Neurospora crassa sec23-1 (Protein transport protein sec23)

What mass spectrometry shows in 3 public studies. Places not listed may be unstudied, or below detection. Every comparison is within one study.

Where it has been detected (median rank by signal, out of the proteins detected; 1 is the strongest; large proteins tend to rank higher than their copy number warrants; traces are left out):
  conidia | #240 of 3600 (1 study)
  mycelium | #310 of 3600 (1 study)
  cultured cells | #470 of 3200 (2 studies, 380 to 560)